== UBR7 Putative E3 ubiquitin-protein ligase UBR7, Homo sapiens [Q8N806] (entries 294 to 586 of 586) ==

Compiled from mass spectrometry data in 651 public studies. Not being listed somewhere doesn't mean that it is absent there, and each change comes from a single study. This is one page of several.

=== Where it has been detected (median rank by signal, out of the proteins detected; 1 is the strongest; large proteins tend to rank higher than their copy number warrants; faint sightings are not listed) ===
* KM12SM cells	rank 3300 of 6700 (1 study)
* A375 cells	rank 3200 of 6200 (9 studies, middle half 2300 to 3600)
* gastric cancer cell lines	rank 3600 of 7500 (1 study)
* RPE-1 cells	rank 2800 of 4600 (1 study)
* Caco-2 cells (Homo sapiens with Severe acute respiratory syndrome coronavirus 2)	rank 3600 of 7400 (1 study)
* choroid plexus organoids	rank 3300 of 6300 (1 study)
* vertebra	rank 3100 of 5700 (1 study)
* cancer cell lines	rank 3500 of 6900 (2 studies, 3400 to 3500)
* pluripotent stem cells	rank 3100 of 5600 (1 study)
* iPS cells	rank 2800 of 4300 (3 studies, 2100 to 3800)
* 1321N1 cells	rank 4400 of 11000 (1 study)
* HPAF-II cells	rank 2900 of 4900 (1 study)
* ERα-CALUX cells	rank 2900 of 4700 (1 study)
* MD55A3 cells	rank 3700 of 7700 (1 study)
* HUVEC-CS cells	rank 3300 of 5900 (1 study)
* C-28/I2 cells	rank 2600 of 3800 (1 study)
* LS174T cells	rank 3300 of 6000 (1 study)
* ARPE-19 cells	rank 3800 of 8300 (1 study)
* tonsil	rank 3000 of 5000 (1 study)
* AC16 cells	rank 3400 of 6500 (2 studies, 3000 to 3800)
* iPSC-derived cardiomyocyte differentiation culture	rank 2800 of 4400 (1 study)
* OVCAR-8 cells	rank 3400 of 6300 (2 studies, 3300 to 3500)
* LNCaP cells	rank 3400 of 6400 (4 studies, 2600 to 3600)
* foreskin fibroblasts	rank 3600 of 7200 (1 study)
* A431 cells	rank 3800 of 8000 (2 studies, 2400 to 5200)
* breast	rank 3300 of 5900 (1 study)
* KM12C cells	rank 3600 of 6800 (1 study)
* peripheral blood AML blasts	rank 3200 of 5500 (1 study)
* brain microvascular endothelial cells	rank 2900 of 4500 (4 studies, 2700 to 3300)
* SNU-387 cells	rank 3500 of 6300 (2 studies, 3400 to 3600)
* IGROV1 cells	rank 3100 of 5200 (1 study)
* Huh7 cells	rank 3900 of 7900 (6 studies, 3300 to 4800)
* placenta barrier model	rank 3700 of 7200 (1 study)
* SK-MEL-239 cells	rank 3000 of 4700 (1 study)
* peripheral blood mononuclear cells	rank 3400 of 6100 (4 studies, 2900 to 4400)
* KMS-34 cells	rank 3000 of 4700 (1 study)
* Calu-3 cells (Homo sapiens with Severe acute respiratory syndrome coronavirus 2)	rank 3800 of 7400 (3 studies, 3700 to 5300)
* LNCaP AI cells	rank 3600 of 6700 (1 study)
* HMC3 cells	rank 4000 of 8100 (2 studies, 3000 to 4900)
* A375R cells	rank 3300 of 5600 (1 study)
* synovial membrane	rank 3700 of 7000 (1 study)
* cultured cancer cells	rank 4000 of 8300 (1 study)
* TIG-3 cells	rank 3600 of 6700 (1 study)
* vertebra bone marrow	rank 3300 of 5400 (1 study)
* aortic smooth muscle cells	rank 3200 of 5300 (1 study)
* CD4+CCR6+ T cells	rank 3100 of 5000 (1 study)
* iPSC-derived retinal pigment epithelium	rank 3900 of 7600 (1 study)
* brain organoids (Homo sapiens with Oropouche virus)	rank 3200 of 5200 (1 study)
* peripheral blood leukemia cells	rank 3400 of 5600 (2 studies, 3300 to 3500)
* pelvis	rank 3400 of 5400 (1 study)
* Capan-2 cells	rank 3200 of 4900 (1 study)
* dermal fibroblasts	rank 3600 of 6100 (2 studies, 3300 to 3900)
* MIA PaCa-2 cells	rank 3800 of 7000 (3 studies, 2900 to 5100)
* pancreatic tumor	rank 4200 of 8200 (2 studies, 3100 to 5200)
* cerebral organoids	rank 3800 of 6800 (3 studies, 2500 to 3900)
* fibroblasts	rank 3900 of 7300 (3 studies, 2700 to 4400)
* SKOV3-IP1 cells	rank 3700 of 6300 (1 study)
* Calu-3 cells	rank 4000 of 7400 (1 study)
* Hs 578T cells	rank 3400 of 5500 (1 study)
* aortic endothelial cells	rank 4300 of 8600 (1 study)
* pericytes	rank 3800 of 6500 (1 study)
* skin tumor	rank 3800 of 6500 (1 study)
* pleura	rank 3500 of 5500 (1 study)
* metastatic pancreatic ductal adenocarcinoma tumor	rank 3900 of 7000 (1 study)
* A549 cells (Homo sapiens with Human adenovirus C serotype 5)	rank 3500 of 5600 (1 study)
* colorectal cancer organoids	rank 3700 of 6200 (1 study)
* monocyte-derived macrophages	rank 3800 of 6300 (2 studies, 3400 to 4100)
* lung tumor	rank 3900 of 6800 (2 studies, 3100 to 4800)
* colorectal tumor	rank 4700 of 10000 (1 study)
* induced neurons	rank 3900 of 6700 (4 studies, 1700 to 5100)
* cancer-associated fibroblasts	rank 3900 of 6700 (2 studies, 3600 to 4200)
* SU.86.86 cells	rank 4300 of 7900 (1 study)
* lung	rank 4500 of 8800 (3 studies, 2800 to 4800)
* telencephalic organoids	rank 3700 of 5900 (1 study)
* NT2-D1 cells	rank 3300 of 4800 (1 study)
* naive T cells	rank 3500 of 5400 (1 study)
* cardiac organoids	rank 3900 of 6600 (1 study)
* iPSC-derived macrophages	rank 4600 of 9100 (1 study)
* colon organoids	rank 4200 of 7500 (1 study)
* dentate gyrus	rank 3400 of 4900 (1 study)
* Flp-In T-REx 293 cells	rank 4400 of 8300 (1 study)
* CaOV3 cells	rank 3500 of 5000 (1 study)
* pelvis bone marrow	rank 3600 of 5500 (1 study)
* pancreatic neuroendocrine neoplasm	rank 4100 of 7000 (1 study)
* brain endothelial cells	rank 4600 of 8500 (1 study)
* DKFZ-BT66 cells	rank 3700 of 5700 (1 study)
* SCaBER cells	rank 3600 of 5400 (1 study)
* MCF10A cells	rank 4200 of 7300 (4 studies, 3400 to 4500)
* HepG2 cells	rank 4400 of 7700 (13 studies, middle half 3600 to 4700)
* blastocyst	rank 3900 of 5800 (1 study)
* U251 cells	rank 4100 of 6600 (2 studies, 3800 to 4500)
* HUVEC	rank 4400 of 7500 (4 studies, 3600 to 4800)
* ovarian tumor	rank 4600 of 8100 (2 studies, 4500 to 4800)
* transplanted colon organoids	rank 4200 of 6700 (1 study)
* HCCLM3 cells	rank 4000 of 5800 (1 study)
* cholangiocytes	rank 4500 of 7500 (1 study)
* SNU-423 cells	rank 4200 of 6600 (1 study)
* BT-20 cells	rank 4700 of 8100 (1 study)
* head and neck squamous cell carcinoma tumor	rank 5000 of 9200 (1 study)
* A549-ACE2 cells (Homo sapiens with Severe acute respiratory syndrome-related coronavirus)	rank 4000 of 5700 (1 study)
* kidney tubulointerstitium	rank 4400 of 6800 (1 study)
* colon goblet cells	rank 4300 of 6800 (1 study)
* RCC4 cells	rank 4200 of 6300 (1 study)
* iPSC-derived cardiac cells	rank 4400 of 6800 (1 study)
* midbrain organoids	rank 4200 of 6300 (1 study)
* dermal microvascular endothelial cells	rank 4400 of 6700 (2 studies)
* endothelial colony forming cells	rank 4900 of 8300 (1 study)
* kidney tubular epithelial cells	rank 5200 of 9200 (1 study)
* OV231 cells	rank 4600 of 7200 (1 study)
* HFFF2 cells	rank 4500 of 6700 (1 study)
* lung endothelial cells	rank 5100 of 8500 (1 study)
* iPSC-derived midbrain progenitor cells	rank 4600 of 6700 (1 study)
* prostate cancer organoids	rank 4700 of 7100 (1 study)
* liver endothelial cells	rank 5300 of 8400 (1 study)
* microglia	rank 4900 of 7200 (1 study)
* cardiac endothelial cells	rank 5300 of 8400 (1 study)
* kidney endothelial cells	rank 5400 of 8500 (1 study)
* skin organoid epidermis	rank 4900 of 7100 (1 study)
* lentoid bodies	rank 5900 of 8700 (1 study)
* D283 Med cells	rank 6300 of 9600 (1 study)

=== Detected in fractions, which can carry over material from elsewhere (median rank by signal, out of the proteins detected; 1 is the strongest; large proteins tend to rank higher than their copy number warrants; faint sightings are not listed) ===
* fibroblasts, cytosol (Homo sapiens with Murine respirovirus)	rank 670 of 5900 (1 study)
* fibroblasts, cytosol	rank 780 of 6100 (1 study)
* LS1034 cells, culture medium	rank 1700 of 5700 (1 study)
* IMR-90 cells, soluble fraction	rank 1900 of 7100 (1 study)

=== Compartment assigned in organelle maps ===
* cytosol	U2OS cells, Flp-In 293 cells, CFBE41o- cells, A549 cells
* cytosol, including cytoskeleton	HCC827 cells, NCI-H322 cells

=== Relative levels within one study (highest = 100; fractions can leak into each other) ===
* haematopoietic and lymphoid cancer cell lines 100, prostate cancer cell lines 55, breast cancer cell lines 51, skin cancer cell lines 49, down to pleura cancer cell lines 27
* LCC2 cells 100, MCF7 cells 81, HCC1187 cells 60, HCC70 cells 58, down to HCC1569 cells 38
* MDA-MB-453 cells 100, SUM185PE cells 79, MDA-MB-231 cells 69, BT-549 cells 63, down to MDA-MB-468 cells 47
* embryoid bodies 100, induced pluripotent stem cells 74, foreskin fibroblasts 40
* RKO cells 100, induced pluripotent stem cells 32, HT-29 cells 31
* KG-1a cells 100, ML-2 cells 58, PL-21 cells 55, Mono-Mac-6 cells 54, down to HEL92.1.7 cells 25
* SH-4 cells 100, RPMI-7951 cells 72, A375 cells 59, SK-MEL-3 cells 44, down to G-361 cells 28
* COR-L24 cells 100, KYSE-270 cells 92, TT cells 73, SU.86.86 cells 31
* Jurkat cells 100, SK-N-AS cells 62, CAL-33 cells 53, HEK293T cells 44
* HLE cells 100, SNU-387 cells 76, PH5CH hepatocytes 67, HLF cells 66, down to SNU-182 cells 32
* SK-MEL-2 cells 100, SK-MEL-147 cells 98, MCF7 cells 83, Jurkat cells 78, down to K562 cells 37
* SW1990 cells 100, Panc 10.05 cells 63, MIA PaCa-2 cells 34, AsPC-1 cells 29, down to HPAC cells 21
* Jurkat cells 100, MCF7 cells 92, RKO cells 51, HEK293 cells 46, down to HepG2 cells 13
* HLE cells 100, PH5CM-LTb1 cells 91, PH5CH-LTm cells 79, SNU-387 cells 75, down to SNU-182 cells 32
* NCI-H1975 cells culture medium 100, NCI-H1437 cells culture medium 36, NCI-H23 cells culture medium 30
* fractions of neural stem cells: cytosol 100, whole 82, nucleus 43
* fractions of HEK293T cells: whole 100, microsomes 73, REEP5-positive ER membrane vesicles 45
* fractions of HEK293T cells: microsomes 100, whole 57, SEC61b-positive ER membrane vesicles 26

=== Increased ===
* EBV infection (4 days) vs uninfected, in primary B cells isolated from human peripheral blood and cultured: 1.6× (n=3)
* EBV infection (7 days) vs uninfected, in primary B cells isolated from human peripheral blood and cultured: 1.7× (n=3)
* EBV infection (14 days) vs uninfected, in primary B cells isolated from human peripheral blood and cultured: 1.6× (n=3)
* EBV infection (28 days) vs uninfected, in primary B cells isolated from human peripheral blood and cultured: 1.8× (n=3)
* SARS-CoV-2 infection (24 h) vs mock, in human Calu-3 cells: 1.4× (n=3)
* Plasmax vs EMEM culture medium, in human CRL-1620 brain cancer cells: quantified only in Plasmax (n=3)
* embryoid bodies vs iPSCs, in embryoid bodies differentiated from human hi12 iPSCs vs human hi12 induced pluripotent stem cells: 1.3× (n=3)
* SBDS siRNA vs AllStars control siRNA, 4 days, in human foreskin fibroblast line hFF: 1.4× (n=3)
* cysteine-free medium vs complete medium (24 h), in human HEK293T cells: 1.8× (n=4)
* HCMV infection (72 h) vs mock, in wild-type cells, in human HFF-1 foreskin fibroblasts: 1.6× (n=4)
* 10 h (G2) vs 0 h after release from palbociclib arrest, in human hTERT-RPE-1 cells synchronised with palbociclib: 1.4× (n=2)
* 15 h (M/early G1) vs 0 h after release from palbociclib arrest, in human hTERT-RPE-1 cells synchronised with palbociclib: 1.6× (n=2)
* day 2 vs day 0 of neuronal differentiation, in H9 human embryonic stem cells differentiating into induced neurons by NGN2 induction: 1.4× (n=2)
* day 4 vs day 0 of neuronal differentiation, in H9 human embryonic stem cells differentiating into induced neurons by NGN2 induction: 1.4× (n=2)
* day 6 vs day 0 of neuronal differentiation, in H9 human embryonic stem cells differentiating into induced neurons by NGN2 induction: 1.3× (n=2)
* 9 days of differentiation vs undifferentiated iPSCs, in human iPSC-derived NGN2-induced glial-free excitatory neurons (igNeurons) differentiated from iPSCs: 1.7× (n=3)
* day 40 neurons vs undifferentiated iPSCs, in human iPSC-derived NGN2-induced glial-free excitatory neurons (igNeurons) differentiated from iPSCs: 2.3× (n=3)
* iPSC 201B7 vs parental dermal fibroblasts, in human induced pluripotent stem cells 201B7 vs human dermal fibroblasts HDF1388 in culture: 2.3× (n=3)
* chronic BRAF-inhibitor resistant vs parental, both DMSO-treated, in human K029A melanoma cells: 1.4× (n=3)
* hepatocellular carcinoma tumor vs adjacent non-tumor tissue, in liver tissue from patients with hepatocellular carcinoma: 2.2× (n=124)
* large cell neuroendocrine carcinoma vs adenocarcinoma, in early-stage non-small cell lung cancer tumours: 1.8× (n=10)
* long-term estrogen-deprived (LTED) vs parental, both serum-starved and unstimulated, in human MCF7 breast cancer cells: 1.5× (n=3)
* long-term estrogen-deprived (LTED) cells in their own estrogen-free medium vs parental cells in normal medium, in human MCF7 breast cancer cells: 1.6× (n=3)
* MDA-MB-231 triple-negative breast cancer cells vs non-tumorigenic MCF-10A cells, in human MDA-MB-231 breast cancer cells vs human MCF-10A breast epithelial cells: 1.8× (n=9)
* 5 uM brequinar (7 days) vs DMSO, in human PaTu-8902 pancreatic cancer cells: 1.4× (n=3)
* STAU1 knockdown vs control, in human RD embryonal rhabdomyosarcoma cells: 3.4× (n=3)
* 48 h after enzymatic dissociation vs undissociated monolayer, in human induced pluripotent stem cell-derived retinal pigment epithelium monolayers: 1.8× (n=3)

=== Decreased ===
* 6 Gy irradiation (48 h) vs untreated, in PBRM1 knockout cells, in human 1BR3-hTERT immortalized fibroblasts: 2.9× (n=2)
* bleomycin (60 ug/mL, 72 h) vs DMSO control, in human A549 lung adenocarcinoma cells: 2.5× (n=5)
* dexamethasone (1 µM, 48 h) vs untreated, in human A549 lung adenocarcinoma cells: 1.9× (n=4)
* cisplatin vs dimethylformamide vehicle, in human A549 lung carcinoma cells: 1.6× (n=5)
* osteogenic induction for 14 days vs growth medium (day 0), mock control cells, in human ASC/TERT1 adipose-derived mesenchymal stem cells carrying an empty vector: 1.6× (n=3)
* cortical organoids (IDMA medium) vs undifferentiated iPSCs, in 10-week cortical organoids differentiated from human induced pluripotent stem cells vs human induced pluripotent stem cells (UCLiOO017-A-1 line): 3.8× (n=3)
* covalent PIN1 inhibitor CL41 vs DMSO, in cultured human cells: 1.4× (n=2)
* STM METTL3 inhibitor vs DMSO, in cultured human cells: 1.5× (n=4)
* 30 days of differentiation vs undifferentiated stem cells, in human neocortex-derived neuroepithelial stem cell cultures: 3× (n=3)
* 60 days of differentiation vs undifferentiated stem cells, in human neocortex-derived neuroepithelial stem cell cultures: 3.2× (n=3)
* 90 days of differentiation vs undifferentiated stem cells, in human neocortex-derived neuroepithelial stem cell cultures: 3.8× (n=3)
* 120 days of differentiation vs undifferentiated stem cells, in human neocortex-derived neuroepithelial stem cell cultures: 2.6× (n=2)
* gefitinib-resistant HCC827/GR vs parental HCC827, in human HCC827 lung adenocarcinoma cells: 3.2× (n=3)
* TGFB1 (10 ng/mL, 48 h) vs untreated, in human HCCLM3 hepatocellular carcinoma cells: 1.8× (n=3)
* auranofin vs untreated control, in human HCT116 colorectal carcinoma cells: 2.1× (n=3)
* cPDS vs untreated, in human HEK293T cells: 1.5× (n=5)
* FBXO31 D334N vs wild-type FBXO31, both induced with Shield-1 for 12 h, in FBXO31-knockout human HEK293T cells carrying Shield-1-inducible DD-FLAG-FBXO31: 1.3× (n=3)
* 10-fold excess cysteine vs complete medium (24 h), in human HEK293T cells: 1.8× (n=4)
* MG132 vs DMSO in complete medium, in human HEK293T cells: 1.6× (n=4)
* MG132 vs DMSO in cysteine-free medium, in human HEK293T cells: 1.6× (n=4)
* narciclasine (24 h) vs DMSO, in human HMC3 microglial cells: 1.8× (n=3)
* Torin2 (24 h) vs DMSO, in human HMC3 microglial cells: 1.9× (n=3)
* miR-940 overexpression vs control pre-miR transfection, in human HT-1080 fibrosarcoma cells: 2.8× (n=4)
* RSL3 vs vehicle (DMSO), in human HT-1080 fibrosarcoma cells: 1.5× (n=3)
* PSTK knockout vs wild type, both treated with BSO, in human HT-1080 cells: 3.3× (n=5)
* BSO vs untreated, in PSTK knockout cells, in human HT-1080 cells: 3× (n=5)
* PHD2 and GSTP1 double knockout vs control, in human HT29 colorectal cancer cells: 1.6× (n=3)
* ionizing radiation-induced senescence vs proliferating cells, in human hTERT RPE-1 retinal pigment epithelial cells: 4.6× (n=4)
* replicative senescent vs proliferative, in NP-40-soluble fraction of human IMR90 lung fibroblasts: 1.8× (n=4)
* replicative senescent vs proliferative, both ATP-supplemented, in NP-40-soluble fraction of human IMR90 lung fibroblasts: 1.7× (n=4)
* replicative senescent vs proliferative, in total lysate of human IMR90 lung fibroblasts: 1.9× (n=4)
* Inflachromene (5 days) vs untreated, in proliferative early-passage human IMR90 lung fibroblasts: 3.6× (n=3)
* serum starvation (0.01% FBS, 1 day) vs complete medium, in proliferative early-passage human IMR90 lung fibroblasts: 2.5× (n=3)
* hydrogen peroxide (2 h, lysed 24 h later) vs untreated, in proliferative early-passage human IMR90 lung fibroblasts: 1.5× (n=3)
* replicative senescence vs proliferative cells, in human IMR90 lung fibroblasts: 1.6× (n=4)
* induced hepatocytes vs iPSCs, both control, in induced hepatocytes differentiated from human iPSCs in culture vs human induced pluripotent stem cells: quantified only in iPSC control (n=5)
* Ngn2-induced neurons (18 days) vs hiPSCs, in human hiPSC-derived Ngn2-induced neurons vs human hiPSCs: 3.2× (n=2)
* day 7 of neuronal induction vs undifferentiated iPSCs, in human iPSC-derived cells carrying doxycycline-inducible NGN2, cultured feeder-free: 2.4× (n=3)
* day 14 of neuronal induction vs undifferentiated iPSCs, in human iPSC-derived cells carrying doxycycline-inducible NGN2, cultured feeder-free: 2.7× (n=3)
* day 60 vs day 5 of maturation, wild type, in human iPSC-derived cardiomyocytes: 5× (n=3)
* day 17 of differentiation vs day 0, in human induced pluripotent stem cells differentiated into keratinocytes in culture: 1.7× (n=5)
* day 7 of neuronal differentiation vs undifferentiated iPSCs, in human KOLF2.1J iPSCs differentiated into neurons in culture: 2.5× (n=5)
* day 10 of neuronal differentiation vs undifferentiated iPSCs, in human KOLF2.1J iPSCs differentiated into neurons in culture: 2.5× (n=5)
* day 14 of neuronal differentiation vs undifferentiated iPSCs, in human KOLF2.1J iPSCs differentiated into neurons in culture: 2.4× (n=5)
* day 21 of neuronal differentiation vs undifferentiated iPSCs, in human KOLF2.1J iPSCs differentiated into neurons in culture: 3.6× (n=5)
* day 28 of neuronal differentiation vs undifferentiated iPSCs, in human KOLF2.1J iPSCs differentiated into neurons in culture: 4× (n=5)
* day 4 of differentiation vs day 0 iPSCs, in human Ff-I01 iPSCs differentiated into hepatocyte-like cells in 2D culture: 2.8× (n=2)
* day 7 of differentiation vs day 0 iPSCs, in human Ff-I01 iPSCs differentiated into hepatocyte-like cells in 2D culture: 3.4× (n=3)
* day 9 of differentiation vs day 0 iPSCs, in human Ff-I01 iPSCs differentiated into hepatocyte-like cells in 2D culture: 2.8× (n=3)
* day 11 of differentiation vs day 0 iPSCs, in human Ff-I01 iPSCs differentiated into hepatocyte-like cells in 2D culture: 4.7× (n=3); this study has 3 more such comparisons
* CTL019 CAR-T cells (3 days) vs no CAR-T cells, non-targeting control, in human JeKo-1 mantle cell lymphoma cells with CRISPR activation: 1.5× (n=3)
* 10-fold excess cysteine vs complete medium (24 h), in human K562 cells: 1.6× (n=4)
* 50 µM forskolin (24 h) vs ethanol solvent control, in human KGN granulosa tumor cells: 1.6× (n=3)
* differentiation day 1 (24 h) vs proliferating myoblasts (day -1), in immortalized human KM155C25 skeletal muscle satellite cells: 1.5× (n=3)
* differentiation day 2 (48 h) vs proliferating myoblasts (day -1), in immortalized human KM155C25 skeletal muscle satellite cells: 1.9× (n=3)
* differentiation day 3 (72 h) vs proliferating myoblasts (day -1), in immortalized human KM155C25 skeletal muscle satellite cells: 2.1× (n=3)
* differentiation day 4 (96 h) vs proliferating myoblasts (day -1), in immortalized human KM155C25 skeletal muscle satellite cells: 2.4× (n=3)
* 10 nM R1881 vs ethanol vehicle, in human LNCaP cells grown in charcoal-stripped serum medium: 2.2× (n=3)
* compound T (48 h) vs DMSO, in human LNCaP cells: 1.5× (n=3)
* day 15 of differentiation vs day 0, wild type, in human LUHMES cells differentiated towards neurons in culture: 2.1× (n=3)
* TGF-β1 (10 days) vs untreated, in human MCF10A cells: 1.5× (n=2)
* FGF4 (24 h) vs control, in human MCF-7 breast cancer cells: 1.9× (n=3)
* palbociclib (7 days) vs DMSO, in serum-containing medium, in human MDA-MB-231 breast cancer cells: 2.5× (n=2)
* palbociclib (7 days) vs DMSO, serum-free medium for the last 24 h, in human MDA-MB-231 breast cancer cells: 2.4× (n=3)
* palbociclib (7 days) vs DMSO, in serum-free culture medium of human MDA-MB-231 breast cancer cells: 1.8× (n=3)
* doxycycline-induced CTTN knockdown vs uninduced, in Mel-167 circulating melanoma tumor cell line with doxycycline-inducible CTTN shRNA: 1.5× (n=3)
* palbociclib (24 h) vs DMSO, in human MM.1S multiple myeloma cells: 1.4× (n=2)
* 100 nM crenolanib vs DMSO control, in human MOLM-14 acute myeloid leukemia cells: 1.3× (n=3)
* crenolanib plus HPI-1 combination vs DMSO control, in human MOLM-14 acute myeloid leukemia cells: 1.3× (n=3)
* doxycycline-induced CDS2 knockout vs DMSO vehicle, in human OMM2.5 uveal melanoma cells expressing Cas9 with a doxycycline-inducible CDS2 sgRNA: 1.9× (n=3)
* day 59 duct-like organoids vs day 13 pancreatic progenitors, in pancreatic cells differentiated in vitro from human embryonic stem cell line HUES8: 1.7× (n=3)
* compound T (48 h) vs DMSO, in human PC3 cells: 1.6× (n=3)
* doxycycline-induced EWSR1-FLI1 knockdown vs untreated, in human POE Ewing sarcoma cells with doxycycline-inducible EWSR1-FLI1 shRNA: 1.7× (n=3)
* day 3 vs day 0 of neuronal induction, 2D culture, in human ReNcell neural stem cells differentiated into neurons: 1.4× (n=2)
* day 8 vs day 0 of neuronal induction, 2D culture, in human ReNcell neural stem cells differentiated into neurons: 1.7× (n=2)
* day 18 vs day 0 of neuronal induction, 2D culture, in human ReNcell neural stem cells differentiated into neurons: 1.6× (n=2)
* day 18 vs day 0 of neuronal induction, 3D culture, in human ReNcell neural stem cells differentiated into neurons: 1.5× (n=2)
* palbociclib 6 days vs 2 days, in human RPE1 cells arrested in G1 with palbociclib: 1.8× (n=3)
* FT671 vs DMSO, undifferentiated, in human SH-SY5Y neuroblastoma cells: 2.5× (n=3)
* retinoic acid in 10% FBS for 6 days vs undifferentiated, in human SH-SY5Y neuroblastoma cells: 2.2× (n=3)
* retinoic acid then retinoic acid plus TPA in 10% FBS for 6 days vs undifferentiated, in human SH-SY5Y neuroblastoma cells: 2.5× (n=3)
* retinoic acid then retinoic acid plus TPA in 3% FBS for 6 days vs undifferentiated, in human SH-SY5Y neuroblastoma cells: 1.5× (n=3)
* differentiation for 10 days vs undifferentiated, wild type, in human SH-SY5Y neuroblastoma cells: 3.5× (n=3)
* 10-fold excess cysteine vs complete medium (24 h), in human SKBR3 cells: 2.9× (n=3)
* hypoxia vs normoxia, both at pH 6.4, in human SW1222 colorectal cancer cells: 1.7× (n=3)
* chronic vs acute stimulation at day 6, in in vitro stimulated primary human T cells: 1.9× (n=3)
* day 90 vs day 60, in intact dorsal forebrain-enriched telencephalic organoids grown from human H9 embryonic stem cells: 1.4× (n=3)
* PMA-differentiated M0 macrophages vs undifferentiated THP-1 monocytes, in PMA-differentiated human THP-1 macrophages vs human THP-1 cells: 2.5× (n=3)
* TBXT-inhibiting DARPin D4 vs control DARPin E3_5, both with non-targeting sgRNA, in human UM-Chor1 chordoma cells expressing Cas9: quantified only in control (n=3)
* 100 mM ethanol for 48 h vs untreated, in human VL-17A cells (HepG2 derivative overexpressing alcohol dehydrogenase and CYP2E1): 1.5× (n=5)
* TA shRNA knockdown vs no knockdown, both with doxycycline for 9 days, in human WaGa Merkel cell carcinoma cells: 2.3× (n=3)
* TA shRNA knockdown vs wild type (10 days), in human WaGa Merkel cell carcinoma cells: 1.9× (n=3)
* aging vs control, in human WI-38 fibroblast cells: 3.4×

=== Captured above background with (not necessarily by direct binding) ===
* anti-FLAG (FLAG-TCF7L1) pull-down vs IgG control, in chromatin immunoprecipitates from doxycycline-induced human H9-TCF7L1 embryonic stem cells: quantified only in FLAG-TCF7L1 (n=3)
* RPN11-tag pull-down vs untagged wild-type control, both crosslinked, in streptavidin pull-downs from human HCT116 cells: quantified only in RPN11 bait (n=2)
* 1 uM Rabazi probe vs 1 uM rabeprazole without azide, in probe-labelling pull-downs from human HEK293 MSR cells: 3.9× (n=3)
* 10 uM Rabazi probe vs 10 uM rabeprazole without azide, in probe-labelling pull-downs from human HEK293 MSR cells: 9.5× (n=3)
* Flag-p62 pull-down vs empty vector pull-down, in anti-Flag pull-downs from human HEK293T cells: 11× (n=3)
* ERα pull-down vs IgG, both DMSO-treated, in RIME pull-downs from human MCF-7 cells: quantified only in ER DMSO (n=4)
* ERα pull-down vs IgG, both dTRIM24-treated, in RIME pull-downs from human MCF-7 cells: quantified only in ER dTRIM24 (n=4)
* anti-ER pull-down vs rabbit IgG, both Nutlin-treated, in RIME pull-downs from human MCF7 cells: quantified only in ER Nutlin (n=4)
* histone H3.3 G34R pull-down vs control pull-down, in anti-tag immunoprecipitates from human neural stem cells: quantified only in H3.3 G34R (n=2)

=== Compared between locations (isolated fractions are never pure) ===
* nucleus vs cytosol, resting cells, in Homo sapiens CD4+ T cells: 3.6× lower (n=3)
* membrane/organelle fraction vs cytosol, resting cells, in Homo sapiens CD4+ T cells: 1.9× lower (n=3)
* fibroblasts vs iPSCs, in Homo sapiens: 1.8× lower (n=3)
* foreskin fibroblasts vs H9 embryonic stem cells, in Homo sapiens: 1.7× lower (n=3)
* foreskin fibroblasts vs HS980 embryonic stem cells, in Homo sapiens: 1.4× lower (n=3)
* microsomes vs cell lysate, in human HEK293T cells expressing cleavable epitope-tagged REEP5: 1.3× lower (n=3)
* microsomes vs cell lysate, in human HEK293T cells expressing cleavable epitope-tagged SEC61b: 1.6× higher (n=3)
* HepG2 cells vs PH5CH hepatocytes, in Homo sapiens: 1.9× lower (n=3)
* nucleus vs whole cell input, in human neural stem cells: 1.9× lower (n=4)
* nucleus vs cytosol, in human neural stem cells: 2.3× lower (n=4)
* hSYN1::dTomato+ neurons vs SOX2::EGFP+ progenitors at day 40, in Homo sapiens: 1.6× lower (n=3)
* hSYN1::dTomato+ neurons vs SOX2::EGFP+ progenitors at day 60, in Homo sapiens: 1.4× lower (n=3)
* hSYN1::dTomato+ neurons vs SOX2::EGFP+ progenitors at day 90, in Homo sapiens: 1.5× lower (n=3)
* hSYN1::dTomato+ neurons vs SOX2::EGFP+ progenitors at day 120, in Homo sapiens: 1.8× lower (n=3)
* RKO cells vs iPSCs, in Homo sapiens: 3.1× higher (n=3)

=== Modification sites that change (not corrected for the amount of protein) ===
* S190 phosphorylation (Q8N806): long-term estrogen-deprived (LTED) vs parental, both serum-starved and unstimulated, in human MCF7 breast cancer cells: 6.3× higher (n=3)
* S190 phosphorylation (Q8N806): tamoxifen-resistant (TAMR) vs parental, both serum-starved and unstimulated, in human MCF7 breast cancer cells: 3.4× higher (n=3)
* S265 phosphorylation (Q8N806): cisplatin for 24 h vs untreated, V5 control cells, in human OVCAR5 ovarian cancer cells: 3.1× lower (n=4)
* S265 phosphorylation (Q8N806): cisplatin for 24 h vs untreated, V5-CT45 cells, in human OVCAR5 ovarian cancer cells: 3.4× lower (n=4)
* T360 phosphorylation (Q8N806): 10% serum (10 min) vs untreated, in human HaCaT cells: 13× higher (n=4)